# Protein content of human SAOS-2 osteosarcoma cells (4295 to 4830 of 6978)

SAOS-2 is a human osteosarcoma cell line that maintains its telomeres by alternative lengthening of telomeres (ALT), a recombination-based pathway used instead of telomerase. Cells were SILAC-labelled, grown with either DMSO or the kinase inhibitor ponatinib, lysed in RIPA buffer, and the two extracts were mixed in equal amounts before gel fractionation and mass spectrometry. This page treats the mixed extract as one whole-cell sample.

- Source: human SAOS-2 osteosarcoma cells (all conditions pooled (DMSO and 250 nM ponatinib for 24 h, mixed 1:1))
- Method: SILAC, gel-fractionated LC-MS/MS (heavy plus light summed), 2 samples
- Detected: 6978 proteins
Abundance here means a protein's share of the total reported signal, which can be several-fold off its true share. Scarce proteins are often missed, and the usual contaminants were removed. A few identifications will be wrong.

symbol	protein_id	amount (ppm)	detected_in
MPC1	Q9Y5U8	13	2/2
SLC5A3	P53794	13	2/2
DAXX	Q9UER7	13	2/2
EDC3	Q96F86	13	2/2
FMNL1	O95466	13	2/2
FBXO42	Q6P3S6	13	2/2
OVCA2	Q8WZ82	13	2/2
DHX40	Q8IX18	13	2/2
SETMAR	Q53H47	13	2/2
APOOL	Q6UXV4	13	2/2
SMAP2	Q8WU79	13	2/2
WASH3P/WASH2P/WASHC1	C4AMC7	13	2/2
GNG5	P63218	13	2/2
PPP2R5B	Q15173	13	2/2
POLG2	Q9UHN1	13	2/2
UBE2J1	Q9Y385	13	2/2
LRRC42	Q9Y546	13	2/2
TLCD4	Q96MV1	13	2/2
POMK	Q9H5K3	13	2/2
PMM1	Q92871	13	2/2
HABP4	Q5JVS0	13	2/2
ARL15	Q9NXU5	13	2/2
BUD23	O43709	13	2/2
SELENOH	Q8IZQ5	13	2/2
NHEJ1	Q9H9Q4	13	2/2
MICOS13	Q5XKP0	13	2/2
TRIM65	Q6PJ69	13	2/2
EDEM1	Q92611	13	2/2
ORMDL1	Q9P0S3	13	2/2
VMA21	Q3ZAQ7	13	2/2
ITM2C	Q9NQX7	13	2/2
INTS2	Q9H0H0	13	2/2
AP5Z1	O43299	13	2/2
CNOT7	Q9UIV1	13	2/2
SCAF1	Q9H7N4	13	2/2
ITPRIP	Q8IWB1	13	2/2
EBNA1BP2	Q99848	13	2/2
OBSCN	Q5VST9	13	2/2
HSPB1	P04792	13	2/2
MACO1	Q8N5G2	13	2/2
CLN5	O75503	13	2/2
BCKDK	O14874	13	2/2
MAGEA1	P43355	13	2/2
POU2F1	P14859	13	2/2
CTDP1	Q9Y5B0	13	2/2
NAGA	P17050	13	2/2
FAAH	O00519	13	2/2
PODXL	O00592	13	2/2
RPP14	O95059	13	2/2
ARMCX1	Q9P291	13	2/2
TMEM209	Q96SK2	13	2/2
AKAP10	O43572	13	2/2
GPATCH1	Q9BRR8	13	2/2
PLA2G15	Q8NCC3	13	2/2
MED27	Q6P2C8	13	2/2
RAMAC	Q9BTL3	13	2/2
SPATA20	Q8TB22	13	2/2
STX6	O43752	13	2/2
TSEN15	Q8WW01	13	2/2
CLSTN1	O94985	13	2/2
EHMT2	Q96KQ7	13	2/2
HAUS3	Q68CZ6	13	2/2
GTPBP8	Q8N3Z3	13	2/2
NAF1	Q96HR8	13	2/2
PPP1R9B	Q96SB3	13	2/2
MAOA	P21397	13	2/2
AVEN	Q9NQS1	13	2/2
WDR62	O43379	13	2/2
TMUB1	Q9BVT8	13	2/2
MKLN1	Q9UL63	13	2/2
RAD1	O60671	13	2/2
GM2A	P17900	13	2/2
AARSD1	Q9BTE6	13	2/2
MIEN1	Q9BRT3	13	2/2
FAT3	Q8TDW7	13	2/2
RAB24	Q969Q5	13	2/2
RABIF	P47224	13	2/2
F8A1	P23610	13	2/2
PIP4P1	Q86T03	13	2/2
C1orf198	Q9H425	13	2/2
SLC39A11	Q8N1S5	13	2/2
ACADSB	P45954	13	2/2
FBXO44	Q9H4M3	12	2/2
MET	P08581	12	2/2
SRA1	Q9HD15	12	2/2
L3HYPDH	Q96EM0	12	2/2
PHAX	Q9H814	12	2/2
AIFM2	Q9BRQ8	12	2/2
SLC30A9	Q6PML9	12	2/2
POLD3	Q15054	12	2/2
HUS1	O60921	12	2/2
BLOC1S2	Q6QNY1	12	2/2
PLD1	Q13393	12	2/2
MAP3K2	Q9Y2U5	12	2/2
MRPL54	Q6P161	12	2/2
RBSN	Q9H1K0	12	2/2
APOBEC3C	Q9NRW3	12	2/2
PNPLA6	Q8IY17	12	2/2
METAP2	P50579	12	2/2
YIPF6	Q96EC8	12	2/2
CRK	P46108	12	2/2
CHMP4A	Q9BY43	12	2/2
CHCHD2/CHCHD2P9	Q9Y6H1	12	2/2
CAAP1	Q9H8G2	12	2/2
NEPRO	Q6NW34	12	2/2
ABL1	P00519	12	2/2
SNX30	Q5VWJ9	12	2/2
ELF1	P32519	12	2/2
RTN2	O75298	12	2/2
CCDC9	Q9Y3X0	12	2/2
ZDHHC5	Q9C0B5	12	2/2
RTN4IP1	Q8WWV3	12	2/2
ADCY9	O60503	12	2/2
MT-ND1	P03886	12	2/2
CASP4	P49662	12	2/2
TTPAL	Q9BTX7	12	2/2
DOCK11	Q5JSL3	12	2/2
ATP11B	Q9Y2G3	12	2/2
AMDHD2	Q9Y303	12	2/2
TMED8	Q6PL24	12	2/2
MAP2K4	P45985	12	2/2
CUL4B	Q13620	12	2/2
IMP3	Q9NV31	12	2/2
RUSF1	Q96GQ5	12	2/2
GEMIN7	Q9H840	12	2/2
NEBL	O76041	12	2/2
CWC22	Q9HCG8	12	2/2
FXN	Q16595	12	2/2
RBM27	Q9P2N5	12	2/2
DNAJC25	Q9H1X3	12	2/2
TIMM10	P62072	12	2/2
SLC25A15	Q9Y619	12	2/2
BCAS3	Q9H6U6	12	2/2
AGTRAP	Q6RW13	12	2/2
XIAP	P98170	12	2/2
PRR12	Q9ULL5	12	2/2
MYL6	P60660	12	2/2
SKA3	Q8IX90	12	2/2
LAGE3	Q14657	12	2/2
MTRES1	Q9P0P8	12	2/2
VLDLR	P98155	12	2/2
PPP4R4	Q6NUP7	12	2/2
ECD	O95905	12	2/2
FUNDC1	Q8IVP5	12	2/2
FUCA1	P04066	12	2/2
TAF15	Q92804	12	2/2
CPTP	Q5TA50	12	2/2
RPF2	Q9H7B2	12	2/2
FXYD6	Q9H0Q3	12	2/2
URB2	Q14146	12	2/2
HSPA2	P54652	12	2/2
STX10	O60499	12	2/2
ARHGEF11	O15085	12	2/2
ANTXR1	Q9H6X2	12	2/2
UTP18	Q9Y5J1	12	2/2
CYLD	Q9NQC7	12	2/2
LIG4	P49917	12	2/2
GULP1	Q9UBP9	12	2/2
RTF2	Q9BY42	12	2/2
MSRB2	Q9Y3D2	12	2/2
TMEM161A	Q9NX61	12	2/2
RAD23A	P54725	12	2/2
BEND3	Q5T5X7	12	2/2
SPPL2A	Q8TCT8	12	2/2
MAP7D2	Q96T17	12	2/2
NHERF2	Q15599	12	2/2
NUBPL	Q8TB37	12	2/2
CLMP	Q9H6B4	12	2/2
NCOR1	O75376	12	2/2
SELENOO	Q9BVL4	12	2/2
DHX35	Q9H5Z1	12	2/2
MED12	Q93074	12	2/2
UBAP1	Q9NZ09	12	2/2
SIGMAR1	Q99720	12	2/2
SCAI	Q8N9R8	12	2/2
ABHD5	Q8WTS1	12	2/2
RWDD1	Q9H446	12	2/2
MARK3	P27448	12	2/2
ZFP91	Q96JP5	12	2/2
FBXO45	P0C2W1	12	2/2
CBFB	Q13951	12	2/2
THOC5	Q13769	12	2/2
CEP44	Q9C0F1	12	2/2
TMEM126A	Q9H061	12	2/2
FNBP4	Q8N3X1	12	2/2
MBOAT2	Q6ZWT7	12	2/2
NUP160	Q12769	11	2/2
MTFP1	Q9UDX5	11	2/2
UTP20	O75691	11	2/2
CGREF1	Q99674	11	2/2
NHSL3	Q9P206	11	2/2
AGPAT3	Q9NRZ7	11	2/2
TTC27	Q6P3X3	11	2/2
KIF3B	O15066	11	2/2
VPS26B	Q4G0F5	11	2/2
MAPKAPK3	Q16644	11	2/2
NR3C1	P04150	11	2/2
NDUFA3	O95167	11	2/2
PRMT9	Q6P2P2	11	2/2
GMIP	Q9P107	11	2/2
RAPGEF2	Q9Y4G8	11	2/2
FLCN	Q8NFG4	11	2/2
WDR41	Q9HAD4	11	2/2
RSBN1	Q5VWQ0	11	2/2
RNF14	Q9UBS8	11	2/2
MT-ND2	P03891	11	2/2
FBXO30	Q8TB52	11	2/2
POP7	O75817	11	2/2
TIMM29	Q9BSF4	11	2/2
PPIP5K2	O43314	11	2/2
MRPS11	P82912	11	2/2
ANAPC4	Q9UJX5	11	2/2
EXT2	Q93063	11	2/2
GINS3	Q9BRX5	11	2/2
MRPS26	Q9BYN8	11	2/2
SYVN1	Q86TM6	11	2/2
IREB2	P48200	11	2/2
MOB2	Q70IA6	11	2/2
TRAF6	Q9Y4K3	11	2/2
MAP3K1	Q13233	11	2/2
TOMM20	Q15388	11	2/2
RTN3	O95197	11	2/2
TMED3	Q9Y3Q3	11	2/2
WDR59	Q6PJI9	11	2/2
SAC3D1	A6NKF1	11	2/2
SLC7A6	Q92536	11	2/2
DNAJC15	Q9Y5T4	11	2/2
CDC34	P49427	11	2/2
SMIM20	Q8N5G0	11	2/2
TP53BP2	Q13625	11	2/2
PTS	Q03393	11	2/2
NR2C2	P49116	11	2/2
MRPS21	P82921	11	2/2
FHIP1B	Q8N612	11	2/2
CCNA2	P20248	11	2/2
GEMIN8	Q9NWZ8	11	2/2
KATNB1	Q9BVA0	11	2/2
PCM1	Q15154	11	2/2
MTR	Q99707	11	2/2
CTCF	P49711	11	2/2
KDELR2	P33947	11	2/2
SDHD	O14521	11	2/2
HMGN1	P05114	11	2/2
SPEG	Q15772	11	2/2
RMND5A	Q9H871	11	2/2
CANT1	Q8WVQ1	11	2/2
RAP1B/RAP1BL	P61224	11	2/2
RNF31	Q96EP0	11	2/2
PUS3	Q9BZE2	11	2/2
MASTL	Q96GX5	11	2/2
VMA12	Q8N511	11	2/2
CHPF2	Q9P2E5	11	2/2
WWC2	Q6AWC2	11	2/2
KIF18B	Q86Y91	11	2/2
CSTF2T	Q9H0L4	11	2/2
SETD7	Q8WTS6	11	2/2
ZBED1	O96006	11	2/2
SS18	Q15532	11	2/2
PRMT6	Q96LA8	11	2/2
LIMCH1	Q9UPQ0	11	2/2
HACE1	Q8IYU2	11	2/2
YEATS4	O95619	11	2/2
SENP8	Q96LD8	11	2/2
API5	Q9BZZ5	11	2/2
OTUD6B	Q8N6M0	11	2/2
GNB4	Q9HAV0	11	2/2
STX18	Q9P2W9	11	2/2
FBXL12	Q9NXK8	11	2/2
FGD1	P98174	11	2/2
PARS2	Q7L3T8	11	2/2
AAR2	Q9Y312	11	2/2
CASP2	P42575	11	2/2
MRGBP	Q9NV56	11	2/2
MRPS30	Q9NP92	11	2/2
CKS2	P33552	11	2/2
EIF4G2	P78344	11	2/2
NR2C2AP	Q86WQ0	11	2/2
STX17	P56962	11	2/2
GPRIN1	Q7Z2K8	11	2/2
RMC1	Q96DM3	11	2/2
XPNPEP3	Q9NQH7	11	2/2
IRF2BPL	Q9H1B7	11	2/2
SREK1	Q8WXA9	11	2/2
GLCE	O94923	11	2/2
XPC	Q01831	11	2/2
RFK	Q969G6	11	2/2
TNFAIP8	O95379	11	2/2
TEP1	Q99973	11	1/2
RHOB	P62745	11	2/2
UBAC2	Q8NBM4	11	2/2
RBM19	Q9Y4C8	11	2/2
CRTC2	Q53ET0	11	2/2
TCIRG1	Q13488	11	2/2
DLG5	Q8TDM6	11	2/2
TTC5	Q8N0Z6	11	2/2
MED22	Q15528	11	2/2
OCLN	Q16625	11	2/2
CIAO2A	Q9H5X1	10	2/2
CWC27	Q6UX04	10	2/2
CCNH	P51946	10	2/2
PRPF38A	Q8NAV1	10	2/2
TAOK3	Q9H2K8	10	2/2
GTSE1	Q9NYZ3	10	2/2
GOSR2	O14653	10	2/2
MED16	Q9Y2X0	10	2/2
RRS1	Q15050	10	2/2
NUBP1	P53384	10	2/2
MCRIP1	C9JLW8	10	2/2
ZDHHC13	Q8IUH4	10	2/2
SURF1	Q15526	10	2/2
MED18	Q9BUE0	10	2/2
CSNK1D	P48730	10	2/2
DDX56	Q9NY93	10	2/2
ZFAND2B	Q8WV99	10	2/2
FYN	P06241	10	2/2
DDX60L	Q5H9U9	10	2/2
AAGAB	Q6PD74	10	2/2
HJURP	Q8NCD3	10	2/2
TASOR	Q9UK61	10	2/2
MTNAP1	Q9BSJ5	10	2/2
PROCR	Q9UNN8	10	2/2
AP3M2	P53677	10	2/2
TSPAN3	O60637	10	2/2
NCBP2AS2	Q69YL0	10	2/2
GTPBP10	A4D1E9	10	2/2
IFIT3	O14879	10	2/2
TRMT11	Q7Z4G4	10	2/2
GALC	P54803	10	2/2
LAPTM4A	Q15012	10	2/2
FANCD2	Q9BXW9	10	2/2
EMC10	Q5UCC4	10	2/2
C11orf98	E9PRG8	10	2/2
SEC11C	Q9BY50	10	2/2
SLC44A2	Q8IWA5	10	2/2
TSC22D1	Q15714	10	2/2
FAM83D	Q9H4H8	10	2/2
TOP2B	Q02880	10	2/2
RAPGEF1	Q13905	10	2/2
CD320	Q9NPF0	10	2/2
HOMER1	Q86YM7	10	2/2
DERL2	Q9GZP9	10	2/2
IFT140	Q96RY7	10	2/2
NCK2	O43639	10	2/2
BAG5	Q9UL15	10	2/2
SYF2	O95926	10	2/2
MGLL	Q99685	10	2/2
MFAP1	P55081	10	2/2
TSSC4	Q9Y5U2	10	2/2
PDK3	Q15120	10	2/2
GNPAT	O15228	10	2/2
SPOUT1	Q5T280	10	2/2
TMEM131	Q92545	10	2/2
ODR4	Q5SWX8	10	2/2
L3MBTL3	Q96JM7	10	2/2
LSM5	Q9Y4Y9	10	2/2
METTL14	Q9HCE5	10	2/2
WAC	Q9BTA9	10	2/2
ITFG1	Q8TB96	10	2/2
TRAPPC2B/TRAPPC2	P0DI82	10	2/2
NAT1	P18440	10	2/2
ELP4	Q96EB1	10	2/2
TXNDC15	Q96J42	10	2/2
CKS1B	P61024	10	2/2
PDZD8	Q8NEN9	10	2/2
RASA3	Q14644	10	2/2
VANGL1	Q8TAA9	10	2/2
TIMELESS	Q9UNS1	9.9	2/2
HACL1	Q9UJ83	9.9	2/2
ARHGEF10	O15013	9.9	2/2
USP33	Q8TEY7	9.9	2/2
ALG8	Q9BVK2	9.9	2/2
ST7	Q9NRC1	9.9	2/2
MMS22L	Q6ZRQ5	9.9	2/2
MTM1	Q13496	9.9	2/2
DIAPH2	O60879	9.9	2/2
ELP6	Q0PNE2	9.9	2/2
UBE2J2	Q8N2K1	9.9	2/2
SLC9A6	Q92581	9.8	2/2
MICU1	Q9BPX6	9.8	2/2
UBR2	Q8IWV8	9.8	2/2
KCNN4	O15554	9.8	2/2
MRPL51	Q4U2R6	9.8	2/2
SIRT1	Q96EB6	9.8	2/2
PDRG1	Q9NUG6	9.8	2/2
OAS3	Q9Y6K5	9.8	2/2
PCBP4	P57723	9.8	2/2
ZFPL1	O95159	9.8	2/2
TSPAN4	O14817	9.8	2/2
KNOP1	Q1ED39	9.8	2/2
SETD1A	O15047	9.7	2/2
ERF	P50548	9.7	2/2
PANX1	Q96RD7	9.7	2/2
MMP23B	O75086	9.7	2/2
PDCD6	O75340	9.7	2/2
DNAJB12	Q9NXW2	9.7	2/2
MMTAG2	Q9BU76	9.7	2/2
MRAS	O14807	9.7	2/2
POLR1B	Q9H9Y6	9.7	2/2
KRAS	P01116	9.7	2/2
C12orf57	Q99622	9.7	2/2
PKN3	Q6P5Z2	9.7	2/2
DENND5B	Q6ZUT9	9.7	2/2
ALKBH4	Q9NXW9	9.6	2/2
RFX5	P48382	9.6	2/2
ESS2	Q96DF8	9.6	2/2
MICALL2	Q8IY33	9.6	2/2
ASRGL1	Q7L266	9.6	2/2
TMEM259	Q4ZIN3	9.6	2/2
STX8	Q9UNK0	9.5	2/2
MBD2	Q9UBB5	9.5	2/2
DSCC1	Q9BVC3	9.5	2/2
CAPS	Q13938	9.5	2/2
IQSEC1	Q6DN90	9.5	2/2
CEP89	Q96ST8	9.5	2/2
KLHL11	Q9NVR0	9.5	2/2
SSBP3/SSBP2	Q9BWW4	9.5	2/2
SERPINB8	P50452	9.5	2/2
ENY2	Q9NPA8	9.5	2/2
HSPB8	Q9UJY1	9.4	2/2
STIM2	Q9P246	9.4	2/2
NUDT14	O95848	9.4	2/2
PAIP1	Q9H074	9.4	2/2
SAMD4A	Q9UPU9	9.4	2/2
RAD54L2	Q9Y4B4	9.4	2/2
VAPA	Q9P0L0	9.4	1/2
TMEM222	Q9H0R3	9.4	2/2
PAAF1	Q9BRP4	9.4	2/2
C9orf78	Q9NZ63	9.4	2/2
GINS2	Q9Y248	9.3	2/2
SRXN1	Q9BYN0	9.3	2/2
INTS11	Q5TA45	9.3	2/2
SKA2	Q8WVK7	9.3	2/2
CPNE2	Q96FN4	9.3	2/2
IFI35	P80217	9.3	2/2
CTBS	Q01459	9.3	2/2
SELENON	Q9NZV5	9.3	2/2
PIP4K2B	P78356	9.2	2/2
GALNT7	Q86SF2	9.2	2/2
PPP3CC	P48454	9.2	2/2
MMACHC	Q9Y4U1	9.2	2/2
ATG2A	Q2TAZ0	9.2	2/2
TBC1D2B	Q9UPU7	9.2	2/2
GRB10	Q13322	9.2	2/2
CCDC137	Q6PK04	9.2	2/2
SPIN1	Q9Y657	9.2	2/2
RGCC	Q9H4X1	9.2	2/2
FARP2	O94887	9.2	2/2
EYA3	Q99504	9.1	2/2
SLC25A17	O43808	9.1	2/2
RPRD1B	Q9NQG5	9.1	2/2
CCDC17	Q96LX7	9.1	2/2
SKP2	Q13309	9.1	2/2
TRIM59	Q8IWR1	9.1	2/2
ARHGAP45	Q92619	9.1	2/2
POLG	P54098	9.1	2/2
ARHGAP18	Q8N392	9.1	2/2
DDX11/DDX11L8/DDX12P	Q96FC9	9.1	2/2
HMG20A	Q9NP66	9.1	2/2
RPUSD2	Q8IZ73	9.1	2/2
LRRC8C	Q8TDW0	9.1	2/2
SLC6A6	P31641	9.1	2/2
GAMT	Q14353	9.1	2/2
SIRT3	Q9NTG7	9.1	2/2
RAB28	P51157	9.1	2/2
SDE2	Q6IQ49	9	2/2
SLC44A1	Q8WWI5	9	2/2
ATG2B	Q96BY7	9	2/2
BUD13	Q9BRD0	9	2/2
MRPL33	O75394	9	2/2
HAUS4	Q9H6D7	9	2/2
FANCA	O15360	9	2/2
TERF2	Q15554	9	2/2
NPEPL1	Q8NDH3	9	2/2
GAB1	Q13480	9	2/2
MRPL32	Q9BYC8	9	2/2
SEC14L1	Q92503	9	2/2
SORT1	Q99523	9	2/2
PISD	Q9UG56	9	2/2
C6orf89	Q6UWU4	9	2/2
APBB2	Q92870	9	2/2
AP5S1	Q9NUS5	8.9	2/2
CXXC1	Q9P0U4	8.9	2/2
MICAL1	Q8TDZ2	8.9	2/2
COL8A1	P27658	8.9	2/2
NDRG2	Q9UN36	8.9	2/2
KBTBD2	Q8IY47	8.9	2/2
HEG1	Q9ULI3	8.9	2/2
HYCC1	Q9BYI3	8.9	2/2
GSKIP	Q9P0R6	8.9	2/2
PMS2	P54278	8.9	2/2
PEX3	P56589	8.9	2/2
SEC14L2	O76054	8.9	2/2
DESI1	Q6ICB0	8.9	2/2
RPP38	P78345	8.8	2/2
RUSC1	Q9BVN2	8.8	2/2
IFT74	Q96LB3	8.8	2/2
LMBRD2	Q68DH5	8.8	2/2
ATXN7L3B	Q96GX2	8.8	2/2
UNG	P13051	8.8	2/2
SLIT3	O75094	8.8	2/2
SPNS1	Q9H2V7	8.8	2/2
ZER1	Q7Z7L7	8.8	2/2
MRPS17	Q9Y2R5	8.8	2/2
PDCD2	Q16342	8.8	2/2
LSM7	Q9UK45	8.8	2/2
PPCS	Q9HAB8	8.8	2/2
TFEB	P19484	8.8	2/2
TAPT1	Q6NXT6	8.7	2/2
SLC8A1	P32418	8.7	2/2
B3GALT6	Q96L58	8.7	2/2
PARP10	Q53GL7	8.7	2/2
CCDC80	Q76M96	8.7	1/2
PEX19	P40855	8.7	2/2
MOCS3	O95396	8.7	2/2
RNASEL	Q05823	8.7	2/2
PRKAR2B	P31323	8.7	2/2
HPS3	Q969F9	8.6	2/2
KIAA0825	Q8IV33	8.6	2/2
YTHDC1	Q96MU7	8.6	2/2
IFT122	Q9HBG6	8.6	2/2
LPGAT1	Q92604	8.6	2/2
ZSWIM8	A7E2V4	8.6	2/2
PLEKHF2	Q9H8W4	8.6	2/2
SLC25A33	Q9BSK2	8.6	2/2
GPN3	Q9UHW5	8.6	2/2
RXRB	P28702	8.6	2/2
RANBP17	Q9H2T7	8.6	2/2
ARMC1	Q9NVT9	8.5	2/2
FLOT2	Q14254	8.5	2/2
KCTD15	Q96SI1	8.5	2/2
AJAP1	Q9UKB5	8.5	2/2
CDC42EP3	Q9UKI2	8.5	2/2
MAGED4	Q96JG8	8.5	2/2
HDHD3	Q9BSH5	8.5	2/2
PHC2	Q8IXK0	8.5	2/2
HAUS2	Q9NVX0	8.5	2/2